Id3, DNA-binding protein inhibitor ID-3, Mus musculus

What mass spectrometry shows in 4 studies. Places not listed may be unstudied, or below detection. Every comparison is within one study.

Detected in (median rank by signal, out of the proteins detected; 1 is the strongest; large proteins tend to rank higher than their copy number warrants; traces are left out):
neural progenitor cells: #2800 of 6300 (1 study)

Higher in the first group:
primary B cells from mouse lymph nodes; activated vs naive: quantified only in Activated control (n=3)
CD8+ T cells from wild-type mice; CD3/CD28 stimulation for 48 h vs not stimulated, Foxk1 knockout: 3.6× (n=4)

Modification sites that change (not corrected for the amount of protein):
S31 phosphorylation (P41133): ULK1/ULK2 double knockout mouse embryonic fibroblasts; HBSS starvation (1 h) vs fed DMEM, in ULK1-re-expressing cells: 1.5× lower (n=5)